## Kbtbd3 (Kelch repeat and BTB domain containing 3), Rattus norvegicus

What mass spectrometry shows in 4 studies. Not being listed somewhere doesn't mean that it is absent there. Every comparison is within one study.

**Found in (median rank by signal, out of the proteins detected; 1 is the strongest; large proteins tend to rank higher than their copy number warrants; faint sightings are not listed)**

• spinal cord [rank 700 of 6700 (2 studies, 370 to 1000)]
• frontal cortex [rank 2500 of 6700 (1 study)]
• medial prefrontal cortex [rank 3100 of 4500 (1 study)]